Title: Protein content of dispersed mouse pancreatic islet cells transfected with a control antisense oligonucleotide (1 to 473 of 8518)

Mouse pancreatic islets were dissociated into single cells, transfected with a non-targeting locked nucleic acid antisense oligonucleotide and kept in medium containing fatty-acid-free BSA, the vehicle used for palmitate treatment. These cells are the baseline for a study of a tRNA-derived fragment, 5'tRF-Glu(CTC), which rises in islets under diabetic and lipotoxic stress. Islet preparations contain mainly insulin-producing beta cells along with glucagon-producing alpha cells and smaller numbers of other endocrine, endothelial, immune and stromal cells.

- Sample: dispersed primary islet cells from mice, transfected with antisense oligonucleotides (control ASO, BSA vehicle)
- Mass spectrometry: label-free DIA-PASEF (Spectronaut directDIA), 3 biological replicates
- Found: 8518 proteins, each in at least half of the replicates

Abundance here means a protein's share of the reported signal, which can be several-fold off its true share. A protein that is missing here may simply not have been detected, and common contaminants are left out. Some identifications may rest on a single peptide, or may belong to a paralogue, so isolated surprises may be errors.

- Slc25a5 — 6400 ppm
- Mdh2 — 5400 ppm
- Pdia3 — 5300 ppm
- H2ac4/H2ac6/H2ac7/… — 5300 ppm
- Mdh1 — 5100 ppm
- Gapdh — 4600 ppm
- H4c1 — 4500 ppm
- Acly — 4300 ppm
- P4hb — 4100 ppm
- Gcg — 4100 ppm
- Actb — 3900 ppm
- Hadh — 3800 ppm
- Slc25a4 — 3400 ppm
- Tubb4b — 3400 ppm
- Rps18 — 3200 ppm
- Hspa5 — 3000 ppm
- Tuba4a — 3000 ppm
- Hnrnpk — 3000 ppm
- Nme1 — 3000 ppm
- Hspa8 — 2800 ppm
- Ddost — 2800 ppm
- Ppia — 2800 ppm
- Ero1b — 2700 ppm
- Lamp2 — 2700 ppm
- Cpe — 2600 ppm
- Atp5f1a — 2600 ppm
- Vcp — 2600 ppm
- Atp5f1b — 2500 ppm
- Atp5po — 2500 ppm
- Cltc — 2400 ppm
- H2bc9/H2bc4 — 2400 ppm
- Hyou1 — 2400 ppm
- Pdia6 — 2400 ppm
- Hsp90ab1 — 2400 ppm
- Pebp1 — 2400 ppm
- Eef1g — 2400 ppm
- Rplp0 — 2300 ppm
- Tuba1a — 2300 ppm
- Hadhb — 2200 ppm
- Ywhaz — 2200 ppm
- Eno1 — 2200 ppm
- Pgam1 — 2100 ppm
- Ddc — 2100 ppm
- Tpi1 — 2000 ppm
- Sod1 — 2000 ppm
- Gdi2 — 2000 ppm
- Ddx5 — 1900 ppm
- Cs — 1900 ppm
- Maob — 1900 ppm
- Anxa5 — 1900 ppm
- Sars1 — 1900 ppm
- Hnrnpa2b1 — 1900 ppm
- Nme2 — 1800 ppm
- Hnrnpd — 1800 ppm
- Slc25a12 — 1800 ppm
- Calr — 1800 ppm
- Hsp90b1 — 1800 ppm
- Atp5f1c — 1800 ppm
- Slc25a3 — 1800 ppm
- Rpn1 — 1800 ppm
- Nucb2 — 1700 ppm
- Erp29 — 1700 ppm
- Anxa6 — 1700 ppm
- Surf4 — 1700 ppm
- Cct8 — 1700 ppm
- Uggt1 — 1700 ppm
- Pck2 — 1700 ppm
- Ywhag — 1700 ppm
- Pcbp1 — 1600 ppm
- Anxa4 — 1600 ppm
- Rab7a — 1600 ppm
- Rps9 — 1600 ppm
- Aco2 — 1600 ppm
- Tubb3 — 1600 ppm
- H3-5/H3-3a — 1600 ppm
- Pkm — 1600 ppm
- Rab2b — 1500 ppm
- Rps3a — 1500 ppm
- Dars1 — 1500 ppm
- H1-4 — 1500 ppm
- Ddx39b — 1500 ppm
- Eef2 — 1500 ppm
- Rpn2 — 1500 ppm
- Cct6a — 1500 ppm
- Uqcrc2 — 1400 ppm
- Ahcy — 1400 ppm
- Mtco2 — 1400 ppm
- Lman1 — 1400 ppm
- Suclg1 — 1400 ppm
- Tmed4 — 1400 ppm
- Pcsk2 — 1400 ppm
- Tubb2a — 1400 ppm
- Prdx1 — 1400 ppm
- Rdx — 1400 ppm
- Hnrnpu — 1400 ppm
- Snd1 — 1400 ppm
- Rack1 — 1400 ppm
- Vdac3 — 1400 ppm
- Pcbp2 — 1400 ppm
- Atp5mf — 1400 ppm
- Rps16 — 1400 ppm
- Vat1 — 1400 ppm
- Eif4a2 — 1400 ppm
- Rps7 — 1300 ppm
- Mthfd1 — 1300 ppm
- Actn4 — 1300 ppm
- Pdia4 — 1300 ppm
- Rps19 — 1300 ppm
- Vdac2 — 1300 ppm
- Rps11 — 1300 ppm
- Cct3 — 1300 ppm
- Uso1 — 1300 ppm
- Rpl30 — 1300 ppm
- Nans — 1300 ppm
- Atp2a3 — 1300 ppm
- Hnrnpc — 1300 ppm
- Sar1a — 1300 ppm
- Ywhae — 1300 ppm
- Acat1 — 1300 ppm
- Prdx3 — 1300 ppm
- Dpp7 — 1300 ppm
- Naga — 1300 ppm
- Arhgdia — 1200 ppm
- Pabpc1 — 1200 ppm
- Cand1 — 1200 ppm
- Sytl4 — 1200 ppm
- Txndc5 — 1200 ppm
- Ogdh — 1200 ppm
- Arcn1 — 1200 ppm
- Acta2 — 1200 ppm
- Sec23b — 1200 ppm
- Rab1a — 1200 ppm
- Atp6v0a1 — 1200 ppm
- Cycs — 1200 ppm
- Lrrc59 — 1200 ppm
- Pcx — 1200 ppm
- Arf1 — 1200 ppm
- Prkcsh — 1200 ppm
- Vdac1 — 1200 ppm
- Fh — 1200 ppm
- Ndufs1 — 1200 ppm
- Lgals3bp — 1100 ppm
- Gdi1 — 1100 ppm
- Cnpy2 — 1100 ppm
- Sod2 — 1100 ppm
- Cmpk1 — 1100 ppm
- Atp1b1 — 1100 ppm
- Taldo1 — 1100 ppm
- Hsp90aa1 — 1100 ppm
- Atp1a1 — 1100 ppm
- Ganab — 1100 ppm
- Cfl1 — 1100 ppm
- Tmed9 — 1100 ppm
- Hnrnpab — 1100 ppm
- Prdx2 — 1100 ppm
- Canx — 1100 ppm
- Dld — 1100 ppm
- Cyb5r3 — 1100 ppm
- Rps3 — 1100 ppm
- Hspa9 — 1100 ppm
- Tkt — 1100 ppm
- Etfa — 1100 ppm
- Sec24d — 1100 ppm
- Pam — 1100 ppm
- Rtn4 — 1100 ppm
- Rpl7a — 1100 ppm
- Aldh18a1 — 1100 ppm
- Por — 1100 ppm
- Napa — 1100 ppm
- Psma6 — 1100 ppm
- Glud1 — 1100 ppm
- Manf — 1100 ppm
- Gnb2 — 1100 ppm
- Krt18 — 1100 ppm
- Rpl12 — 1000 ppm
- H1-2 — 1000 ppm
- Rab2a — 1000 ppm
- Fkbp2 — 1000 ppm
- Rps2 — 1000 ppm
- Sec31a — 1000 ppm
- Akr1b1 — 1000 ppm
- Actr3 — 1000 ppm
- Rpl7 — 1000 ppm
- Uba1 — 1000 ppm
- Ppib — 1000 ppm
- Pdha1 — 990 ppm
- Rnh1 — 990 ppm
- Gstp1 — 990 ppm
- Ywhaq — 980 ppm
- Anp32a — 980 ppm
- Rpl4 — 970 ppm
- Dnpep — 970 ppm
- Rab1b — 960 ppm
- Scgn — 960 ppm
- Atp6v1b2 — 950 ppm
- Ugt2b34 — 950 ppm
- Gnai2 — 950 ppm
- Aldh9a1 — 950 ppm
- Nnt — 950 ppm
- Myh9 — 940 ppm
- Esd — 940 ppm
- Cap1 — 930 ppm
- Ckb — 930 ppm
- Rab11b — 930 ppm
- Dpysl2 — 930 ppm
- Atp2a2 — 930 ppm
- Hnrnpa3 — 920 ppm
- Gpd2 — 920 ppm
- Atp2a1 — 920 ppm
- Prdx6 — 920 ppm
- Sdhb — 910 ppm
- Hmgb1 — 910 ppm
- Dstn — 910 ppm
- Flnb — 890 ppm
- Hnrnph2 — 880 ppm
- Gars1 — 880 ppm
- Eef1d — 870 ppm
- Scg3 — 870 ppm
- Prkar1a — 870 ppm
- Gsr — 860 ppm
- Rpl11 — 860 ppm
- Gns — 860 ppm
- Ndufa10 — 860 ppm
- Rrbp1 — 850 ppm
- Tardbp — 850 ppm
- Copa — 850 ppm
- Idh2 — 840 ppm
- Amy2a5 — 840 ppm
- Erp44 — 840 ppm
- Sec13 — 840 ppm
- Tm9sf3 — 830 ppm
- Krt8 — 830 ppm
- Stip1 — 830 ppm
- Copb1 — 830 ppm
- Sqor — 830 ppm
- Ddx6 — 820 ppm
- Ran — 820 ppm
- Dlat — 820 ppm
- Psmd11 — 820 ppm
- Wdr1 — 820 ppm
- Oxct1 — 810 ppm
- Got2 — 810 ppm
- Idh1 — 810 ppm
- Spcs2 — 800 ppm
- Scg2 — 800 ppm
- Cad — 800 ppm
- Idh3a — 790 ppm
- Slc3a2 — 790 ppm
- Atic — 790 ppm
- Ergic1 — 790 ppm
- Gfpt1 — 790 ppm
- Copb2 — 790 ppm
- Stt3a — 790 ppm
- Pfn1 — 790 ppm
- Chga — 780 ppm
- Dpp4 — 780 ppm
- Psma4 — 780 ppm
- Eif3a — 780 ppm
- Rps20 — 780 ppm
- Rap1a — 770 ppm
- Ndufb9 — 770 ppm
- Vkorc1 — 770 ppm
- Etfb — 770 ppm
- Copg1 — 760 ppm
- Sec24c — 760 ppm
- Prps1 — 760 ppm
- Tmed10 — 760 ppm
- Sacm1l — 750 ppm
- Ssr4 — 750 ppm
- Sucla2 — 750 ppm
- Hspd1 — 750 ppm
- Ncl — 750 ppm
- Hadha — 750 ppm
- Eef1a1 — 750 ppm
- Phb2 — 740 ppm
- Dync1h1 — 740 ppm
- Rpl6 — 740 ppm
- Fkbp1a — 740 ppm
- Lman2 — 740 ppm
- Rps15a — 740 ppm
- Arhgap1 — 740 ppm
- Slc25a11 — 740 ppm
- Lonp1 — 740 ppm
- Aga — 730 ppm
- Akr1a1 — 730 ppm
- Abcd3 — 730 ppm
- Pgk1 — 730 ppm
- Hspe1 — 720 ppm
- Preb — 720 ppm
- Tpm4 — 720 ppm
- Srm — 720 ppm
- Ndufv1 — 720 ppm
- Sdha — 710 ppm
- Gstm1 — 710 ppm
- Rps28 — 710 ppm
- Ppp2cb — 710 ppm
- Hnrnpm — 710 ppm
- Mtch2 — 710 ppm
- Hspa1l — 710 ppm
- Psmc3 — 710 ppm
- Echs1 — 700 ppm
- Nsf — 700 ppm
- Slc25a1 — 690 ppm
- Prdx5 — 690 ppm
- Ivd — 690 ppm
- Tmed3 — 690 ppm
- Ap2a1 — 690 ppm
- Aars1 — 690 ppm
- Cct2 — 680 ppm
- Arpc4 — 680 ppm
- Hm13 — 680 ppm
- Acadl — 680 ppm
- Pgd — 670 ppm
- Rpl38 — 670 ppm
- Eif5a — 670 ppm
- Rpl27a — 670 ppm
- Ins2 — 670 ppm
- Psmd6 — 660 ppm
- Atp5pb — 660 ppm
- Apob — 660 ppm
- Erlin2 — 660 ppm
- Tpt1 — 660 ppm
- Gpi — 660 ppm
- Glul — 660 ppm
- Eif4a1 — 650 ppm
- Pgap1 — 650 ppm
- Ddx3x — 650 ppm
- Tpm3 — 650 ppm
- Wars1 — 650 ppm
- Got1 — 650 ppm
- Cpq — 640 ppm
- Pcsk1 — 640 ppm
- Atp6v1a — 640 ppm
- Chgb — 640 ppm
- Sfpq — 640 ppm
- Vil1 — 640 ppm
- Hnrnpf — 640 ppm
- Npepps — 640 ppm
- Gaa — 640 ppm
- Cadps — 630 ppm
- Mapk3 — 630 ppm
- Rars1 — 630 ppm
- Rpl13a — 630 ppm
- Rpl5 — 630 ppm
- Srsf1 — 630 ppm
- Ppp1cb — 620 ppm
- Serpinb6 — 620 ppm
- Rps13 — 620 ppm
- Aldoa — 620 ppm
- Wfs1 — 620 ppm
- Spock2 — 620 ppm
- Gmppa — 620 ppm
- Hdlbp — 620 ppm
- Ndufa12 — 620 ppm
- Actg1 — 610 ppm
- Atp5f1e — 610 ppm
- Mlec — 610 ppm
- Suclg2 — 610 ppm
- Ctsb — 610 ppm
- Nt5c3a — 610 ppm
- Park7 — 610 ppm
- Atp6v1d — 610 ppm
- Hnrnpl — 610 ppm
- Spcs3 — 600 ppm
- Krt7 — 600 ppm
- Gnao1 — 600 ppm
- Cyc1 — 600 ppm
- Mvp — 590 ppm
- Ptges3 — 590 ppm
- Yars1 — 590 ppm
- Scfd1 — 590 ppm
- Crmp1 — 590 ppm
- Tmed7 — 590 ppm
- Cct5 — 590 ppm
- Ctsd — 590 ppm
- Rps5 — 590 ppm
- Ugt1a9 — 580 ppm
- Phb1 — 580 ppm
- Bpnt1 — 580 ppm
- Tmt1a — 570 ppm
- Twf1 — 570 ppm
- Rab10 — 570 ppm
- Ins1 — 570 ppm
- Nap1l1 — 570 ppm
- Tmpo — 570 ppm
- Epcam — 570 ppm
- Iqgap1 — 570 ppm
- Syncrip — 560 ppm
- Akr1c13 — 560 ppm
- Psme1 — 560 ppm
- Pafah1b2 — 560 ppm
- Rpl3 — 550 ppm
- Gsn — 550 ppm
- Lyplal1 — 550 ppm
- Eif3b — 550 ppm
- Adh5 — 550 ppm
- Pgm3 — 550 ppm
- Rps4x — 550 ppm
- Eif4a3 — 550 ppm
- Rab33b — 550 ppm
- Rap1b — 550 ppm
- Ftl1 — 540 ppm
- Rhoa — 540 ppm
- Afg2a — 540 ppm
- Dnm2 — 540 ppm
- Naca — 540 ppm
- Rpl10a — 540 ppm
- Vwa5a — 540 ppm
- Pa2g4 — 540 ppm
- Psma5 — 540 ppm
- Cct4 — 530 ppm
- Pura — 530 ppm
- Actn1 — 530 ppm
- Kpnb1 — 530 ppm
- Rac1 — 530 ppm
- Ptpa — 530 ppm
- G6pdx — 530 ppm
- Eif2s3x — 520 ppm
- Hprt1 — 520 ppm
- Pccb — 520 ppm
- Rbmx — 520 ppm
- Txn — 520 ppm
- Rab3a — 520 ppm
- Psmd1 — 520 ppm
- Pafah1b1 — 520 ppm
- Psmb1 — 520 ppm
- Hdac6 — 520 ppm
- Hid1 — 520 ppm
- Ostc — 520 ppm
- Iars1 — 520 ppm
- Blmh — 520 ppm
- Zzef1 — 510 ppm
- Rps14 — 510 ppm
- Adh1 — 510 ppm
- Sec11c — 510 ppm
- Dnajc3 — 510 ppm
- Tmed5 — 510 ppm
- Abcc8 — 500 ppm
- Eef1b — 500 ppm
- Anxa11 — 500 ppm
- Capza1 — 500 ppm
- Get3 — 500 ppm
- Rps29 — 500 ppm
- Nono — 500 ppm
- Aldh1l2 — 500 ppm
- Anp32b — 500 ppm
- Npc2 — 500 ppm
- Gm20441 — 500 ppm
- Sorbs2 — 500 ppm
- Tpp2 — 490 ppm
- Psmc6 — 490 ppm
- Derl1 — 490 ppm
- Psma7 — 490 ppm
- Fkbp11 — 490 ppm
- Asah1 — 490 ppm
- Txnrd1 — 490 ppm
- Eif3c — 490 ppm
- Septin10 — 490 ppm
- H2az1/H2az2 — 490 ppm
- Gmppb — 490 ppm
- Lta4h — 490 ppm
- Ywhah — 490 ppm
- Gstm2 — 490 ppm
- Nap1l4 — 490 ppm
- Ppa1 — 490 ppm
- Rpl18 — 480 ppm
- Ero1a — 480 ppm
- Tmx1 — 480 ppm
- Rpl14 — 480 ppm
- Fasn — 480 ppm
- Ctnnd1 — 480 ppm
- Psmd3 — 480 ppm
- Gnai3 — 480 ppm

Mitochondrial carriers and enzymes, endoplasmic reticulum chaperones and protein disulfide isomerases rank high, as expected for secretory endocrine cells with heavy protein folding and energy demands. Pro-glucagon, an alpha-cell product, ranks among the more abundant proteins, and carboxypeptidase E and aromatic-L-amino-acid decarboxylase are also present, consistent with the hormone-producing character of this mixed-cell preparation.